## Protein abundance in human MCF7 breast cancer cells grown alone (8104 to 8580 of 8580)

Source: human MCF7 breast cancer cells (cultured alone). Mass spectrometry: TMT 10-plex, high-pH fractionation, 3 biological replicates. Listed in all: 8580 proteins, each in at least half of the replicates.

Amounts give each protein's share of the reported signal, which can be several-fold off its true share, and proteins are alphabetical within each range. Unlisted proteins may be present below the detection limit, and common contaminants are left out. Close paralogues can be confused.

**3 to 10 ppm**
AEBP2 [Q6ZN18]; ATXN7L1 [Q9ULK2]; CAMK2B [Q13554]; CCDC9B [Q6ZUT6]; CELF2 [E9PC62]; CLCN6 [P51797]; DEPDC5 [O75140]; DONSON [Q9NYP3]; DUSP14 [O95147]; DZIP3 [Q86Y13]; ENDOV [Q8N8Q3]; FHIP1A [Q05DH4]; FKTN [O75072].
GTPBP2 [Q9BX10]; HACD1 [B0YJ81]; HSPG2 [P98160]; KIAA0586 [Q9BVV6]; KLF4 [O43474]; LY6K [Q17RY6]; MCFD2 [Q8NI22]; MED9 [Q9NWA0]; MGP [P08493]; MORC4 [Q8TE76]; NACA4P [Q9BZK3]; NBPF1 [Q3BBV0]; NEU3 [Q9UQ49].
OTUD5 [Q96G74]; P2RY2 [P41231]; PAQR3 [Q6TCH7]; PEX7 [O00628]; RPAP2 [Q8IXW5]; SCIN [Q9Y6U3]; SCLT1 [Q96NL6]; SFI1 [A8K8P3]; SH3BGR [P55822]; SLC2A14 [Q8TDB8]; SLITRK6 [Q9H5Y7]; SMPD1 [P17405]; SMURF1 [Q9HCE7].
SRGAP2C [P0DJJ0]; TENT2 [Q6PIY7]; TIGD2 [Q4W5G0]; TMC6 [Q7Z403]; TPK1 [Q9H3S4]; TRAF3IP1 [Q8TDR0]; TUBE1 [Q9UJT0]; UBE2Q2 [Q8WVN8]; VCF1 [Q969W3]; WSB2 [Q9NYS7]; ZNF239 [Q16600]; ZNF564 [Q8TBZ8]; ZNF816 [Q0VGE8].

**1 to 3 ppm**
ABCA5 [Q8WWZ7]; ABCG1 [P45844]; ABHD15 [Q6UXT9]; ABITRAM [Q9NX38]; ACTA1 [P68133]; ACTMAP [Q5BKX5]; ADCK2 [Q7Z695]; ADGRL1 [O94910]; AGAP2 [Q99490]; AKR1B10 [O60218]; AKT3 [Q9Y243]; AMER1 [Q5JTC6]; ANAPC16 [Q96DE5]; ANK2 [Q01484].
ANKRD13D [Q6ZTN6]; ANO8 [Q9HCE9]; APLP1 [P51693]; ARHGEF3 [Q9NR81]; ARHGEF4 [E7EV07]; ARL5A [Q9Y689]; ARMC5 [J3KQ26]; ARMCX5 [Q6P1M9]; ATF6 [P18850]; ATP7B [P35670]; ATP8A1 [Q9Y2Q0]; BACH1 [O14867]; BCAS4 [Q8TDM0]; BCL2 [P10415].
BCLAF3 [A2AJT9]; BDP1 [A6H8Y1]; BORCS8 [Q96FH0]; BTBD7 [Q9P203]; CACNG4 [Q9UBN1]; CAMKMT [Q7Z624]; CARD11 [Q9BXL7]; CAS1 [Q8WZ77]; CAVIN3 [Q969G5]; CBFA2T2 [O43439]; CCDC102A [Q96A19]; CCDC28A [Q8IWP9]; CCSER1 [Q9C0I3]; CD99L2 [Q8TCZ2].
CEACAM5 [A0A024R0K5]; CEBPA [P49715]; CEBPD [P49716]; CECR5 [A8MYZ9]; CENPO [Q9BU64]; CEP135 [Q66GS9]; CEPT1 [Q9Y6K0]; CES2 [O00748]; CGNL1 [Q0VF96]; CHCHD7 [Q9BUK0]; CLN6 [Q9NWW5]; CNTRL [Q7Z7A1]; COL1A2 [P08123]; CPE [P16870].
CPS1 [P31327]; CTIF [O43310]; CTNNA2 [P26232]; CYRIA [Q9H0Q0]; DAB2 [P98082]; DALRD3 [Q5D0E6]; DCLRE1C [Q96SD1]; DDX60L [Q5H9U9]; DENND5A [Q6IQ26]; DENND5B [G3V1S3]; DFFB [O76075]; DGCR2 [F6SYP7]; DNAJB9 [Q9UBS3]; DNAJC14 [Q6Y2X3].
DTNB [O60941]; DYRK2 [Q92630]; E2F5 [Q15329]; EDEM1 [Q92611]; EDIL3 [O43854]; EEF1AKMT1 [Q8WVE0]; EFR3B [Q9Y2G0]; ENTPD1 [P49961]; EP400P1 [Q6ZTU2]; EPHA3 [P29320]; ERBB4 [Q15303]; EXT1 [Q16394]; FAM110A [Q9BQ89]; FAM110C [Q1W6H9].
FAM117B [Q6P1L5]; FAM179B [G3XAE9]; FAM20C [Q8IXL6]; FANCM [Q8IYD8]; FASTK [Q14296]; FBXO46 [Q6PJ61]; FBXW5 [Q969U6]; FGFR1 [P11362]; FGFR4 [P22455]; FIBCD1 [Q8N539]; FOPNL [I3NI25]; FOXM1 [Q08050]; FOXN3 [O00409]; FRAS1 [Q86XX4].
GAS8 [O95995]; GATD1 [Q8NB37]; GEMIN7 [Q9H840]; GFOD1 [Q9NXC2]; GLIPR1 [P48060]; GRB7 [Q14451]; GSDMD [G3V1A6]; H2BC1 [Q96A08]; HACE1 [Q8IYU2]; HDAC10 [Q969S8]; HNRNPCL1 [O60812]; HPS4 [Q9NQG7]; HSD11B2 [P80365]; HSP90AB2P [Q58FF8].
HSPBAP1 [Q96EW2]; HTRA1 [Q92743]; HYI [F6UJY1]; ID1 [P41134]; IDS [P22304]; IFT80 [Q9P2H3]; IMMP1L [Q96LU5]; INO80D [Q53TQ3]; INPP4A [Q96PE3]; IRF6 [O14896]; IRX2 [Q9BZI1]; ITPRIPL2 [Q3MIP1]; JAG1 [P78504]; KBTBD11 [O94819].
KCTD1 [J3QRK1]; KDM6B [O15054]; KIAA1549 [Q9HCM3]; KIF21B [O75037]; KLHDC10 [Q6PID8]; KLHL8 [Q9P2G9]; KPNA5 [O15131]; KPTN [Q9Y664]; V-SNARE coiled-coil homology domain-containing protein (L7N2F9); LAMA3 [A0A087WV15]; LAT2 [Q9GZY6]; LATS2 [Q9NRM7]; LEPROT [A0A087X0N2]; LIMD2 [Q9BT23].
LPAR2 [Q9HBW0]; LRIG1 [Q96JA1]; LRRC45 [Q96CN5]; LURAP1L [Q8IV03]; LYSMD1 [Q96S90]; serine--tRNA ligase (M0R2C6); MACC1 [Q6ZN28]; MAN1C1 [Q9NR34]; MAPK11 [Q15759]; MAPKBP1 [O60336]; MAST3 [O60307]; MBNL2 [Q5VZF2]; METRN [Q9UJH8]; MLLT4 [J3KN01].
MLLT6 [A0A087WW39]; MOSPD3 [O75425]; MPLKIP [Q8TAP9]; MR1 [Q95460]; MSI1 [O43347]; MTMR11 [A4FU01]; MTMR7 [Q9Y216]; MUTYH [E5KP25]; MYH6 [P13533]; MYO18B [Q8IUG5]; NAA60 [Q9H7X0]; NAALADL2 [Q58DX5]; NDEL1 [Q9GZM8]; NDST2 [P52849].
NIN [Q8N4C6]; NKAPD1 [Q6ZUT1]; NPHP4 [O75161]; NYNRIN [Q9P2P1]; OGDHL [Q9ULD0]; ORMDL1 [Q9P0S3]; OSBPL3 [Q9H4L5]; OTUD1 [Q5VV17]; OVOL1 [O14753]; PACC1 [Q9H813]; PANK1 [Q8TE04]; PARVB [Q9HBI1]; PCDHB2 [Q9Y5E7]; PCNX1 [Q96RV3].
PDP2 [Q9P2J9]; PER2 [O15055]; PHC1 [P78364]; PIAS2 [O75928]; PIGB [F5H1S1]; PIGL [Q9Y2B2]; PITPNM1 [O00562]; PJA2 [O43164]; PLEKHN1 [Q494U1]; PLPPR2 [Q96GM1]; PMS2CL [Q68D20]; PMS2P11 [Q13670]; POLD4 [Q9HCU8]; POLK [Q9UBT6].
POLM [Q9NP87]; POTEKP [Q9BYX7]; PPIP5K1 [Q6PFW1]; PPP1R35 [Q8TAP8]; PRAP1 [H7BY64]; PRICKLE3 [O43900]; PRR3 [P79522]; PRR7 [Q8TB68]; PSEN2 [B1AP22]; PTTG1 [O95997]; PYGM [P11217]; PYURF [Q96I23]; R3HDM2 [B5MCU0]; RAB11B [Q15907].
RAB26 [Q9ULW5]; RAB3IL1 [Q8TBN0]; RAB9B [Q9NP90]; RESF1 [Q9HCM1]; RHOQ [P17081]; RIC1 [Q4ADV7]; RIT1 [Q92963]; RNF11 [Q9Y3C5]; RNF6 [Q9Y252]; RPL3L [Q92901]; RYBP [Q8N488]; SALL2 [Q9Y467]; SAMD4A [Q9UPU9]; SCAND1 [P57086].
SEPT1 [J3KNL2]; SERPINE2 [P07093]; SESN1 [Q9Y6P5]; SESN3 [P58005]; SHFL [Q9NUL5]; SIPA1 [Q96FS4]; SIRPA [P78324]; SIRT7 [Q9NRC8]; SIX1 [Q15475]; SIX5 [Q8N196]; SKI [P12755]; SLC25A38 [Q96DW6]; SLC30A6 [Q6NXT4]; SLC6A8 [P48029].
SNAPC5 [O75971]; SNCB [Q16143]; SNTB1 [Q13884]; SNX21 [Q969T3]; SPRED2 [C9JG63]; SSBP4 [Q9BWG4]; STMN3 [Q9NZ72]; STRA6 [Q9BX79]; SULF1 [Q8IWU6]; SUMO4 [Q6EEV6]; SYT12 [Q8IV01]; TADA2L [A0A024R0Y4]; TAF1B [Q53T94]; TBC1D8B [Q0IIM8].
TCEANC2 [X6R7X0]; TFF3 [Q07654]; THAP1 [Q9NVV9]; THBD [P07204]; THEM4 [Q5T1C6]; TLR2 [O60603]; TMCO3 [Q6UWJ1]; TMCO4 [Q5TGY1]; TMEM129 [A0AVI4]; TMEM178B [H3BS89]; TMEM184A [Q6ZMB5]; TMEM260 [Q9NX78]; TNFRSF10D [Q9UBN6]; TNK2 [C9J1X3].
TNS1 [Q9HBL0]; TOB2 [Q14106]; TPM2 [Q5TCU8]; TRIM6-TRIM34 [B2RNG4]; TRIM8 [Q9BZR9]; TSPYL2 [Q9H2G4]; TTC31 [Q49AM3]; TUBA8 [C9J2C0]; UBA52 [M0R2S1]; UBE2NL [Q5JXB2]; UGT8 [Q16880]; USP31 [Q70CQ4]; USP6 [P35125]; WARS [G3V4C7].
WWTR1 [Q9GZV5]; XPA [P23025]; YAE1 [Q9NRH1]; YAF2 [Q8IY57]; ZBTB38 [Q8NAP3]; ZBTB39 [O15060]; ZBTB45 [Q96K62]; ZDHHC4 [Q9NPG8]; ZFP41 [Q8N8Y5]; ZFP64 [Q9NTW7]; ZKSCAN4 [Q969J2]; ZNF12 [P17014]; ZNF14 [P17017]; ZNF184 [Q99676].
ZNF20 [P17024]; ZNF219 [Q9P2Y4]; ZNF253 [O75346]; ZNF274 [Q96GC6]; ZNF296 [Q8WUU4]; ZNF337 [Q9Y3M9]; ZNF41 [P51814]; ZNF433 [Q8N7K0]; ZNF443 [Q9Y2A4]; ZNF468 [Q5VIY5]; ZNF536 [O15090]; ZNF566 [Q969W8]; ZNF567 [Q8N184]; ZNF597 [Q96LX8].
ZNF620 [Q6ZNG0]; ZNF678 [Q5SXM1]; ZNF691 [Q5VV52]; ZNF714 [Q96N38]; ZNF76 [P36508]; ZNF770 [Q6IQ21]; ZNF799 [Q96GE5]; ZNF823 [P16415]; ZNF92 [Q03936]; ZSCAN25 [Q6NSZ9]; ZSCAN5A [Q9BUG6].

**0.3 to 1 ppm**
AASDH [Q4L235]; ABHD14A-ACY1 [C9JMV9]; ACAP3 [Q96P50]; ADCY7 [P51828]; AMOTL1 [Q8IY63]; ANKEF1 [Q9NU02]; ATL1 [Q8WXF7]; ATP6V1B1 [P15313]; BCL11B [Q9C0K0]; BCL6 [P41182].
BTN3A1 [O00481]; CACNA1H [O95180]; CAMK1 [Q14012]; CC2D2A [Q9P2K1]; CDKN2B [P42772]; CEP152 [O94986]; DAP [P51397]; DMTN [Q08495]; DMWD [Q09019]; DPF1 [Q92782].
EHD3 [Q9NZN3]; ELK3 [P41970]; EPM2A [O95278]; FERRY3 [Q9NQ89]; GLI3 [P10071]; GNB5 [O14775]; H3-4 [Q16695]; IQGAP2 [Q13576]; KAZN [Q674X7]; KCNAB1 [Q14722].
LIMK2 [P53671]; LNX2 [Q8N448]; LRATD1 [Q96KN4]; MDK [E9PLM6]; METTL2B [Q6P1Q9]; MEX3A [A1L020]; MIDN [Q504T8]; MIER2 [Q8N344]; MTRF1L [Q9UGC7]; N4BP2L2 [D6R968].
NAIF1 [Q69YI7]; NFIX [Q14938]; OTUB2 [Q96DC9]; PGCKA1 [Q8IY42]; PLD6 [Q8N2A8]; PRKCQ [Q04759]; RAB36 [O95755]; RASSF8 [Q8NHQ8]; RNF115 [Q9Y4L5]; RRAGD [Q9NQL2].
SLC43A3 [Q8NBI5]; SLFN11 [Q7Z7L1]; SOX3 [P41225]; SP140L [Q9H930]; SPOPL [Q6IQ16]; SRSF8 [Q9BRL6]; STX11 [O75558]; STX2 [P32856]; TBC1D14 [Q9P2M4]; TENT4A [Q5XG87].
TFAP2E [Q6VUC0]; TMPRSS13 [Q9BYE2]; USPL1 [Q5W0Q7]; WASF3 [Q9UPY6]; ZBTB47 [Q9UFB7]; ZC3H6 [P61129]; ZFP3 [Q96NJ6]; ZKSCAN2 [Q63HK3]; ZNF187 [A0A024RCN4]; ZNF235 [A0A087X1K3].
ZNF394 [Q53GI3]; ZNF397 [Q8NF99]; ZNF436 [Q9C0F3]; ZNF45 [Q02386]; ZNF484 [Q5JVG2]; ZNF524 [Q96C55]; ZNF530 [Q6P9A1]; ZNF551 [M0R2M4]; ZNF586 [Q9NXT0]; ZNF614 [Q8N883].
ZNF700 [A0A087WVH9]; ZNF711 [Q9Y462]; ZNF77 [Q15935]; ZNF783 [Q6ZMS7]; ZSCAN16 [Q9H4T2].

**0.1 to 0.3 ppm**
CLIP2 [Q9UDT6]; FOLR1 [P15328]; GGACT [Q9BVM4]; HBEGF [Q99075]; HSPA1L [P34931]; IKZF3 [Q9UKT9]; INVS [Q9Y283]; LRP12 [Q9Y561]; MAP1A [E9PGC8]; MUS81 [Q96NY9]; MYNN [Q9NPC7]; PCLO [Q9Y6V0]; RTN1 [Q16799]; SLC25A18 [Q9H1K4]; TNRC6C [Q9HCJ0]; ZNF544 [Q6NX49]; ZNF557 [Q8N988]; ZNF600 [Q6ZNG1]; ZNF778 [Q96MU6].
ZNF84 [P51523].

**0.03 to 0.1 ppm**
ASXL1 [Q8IXJ9].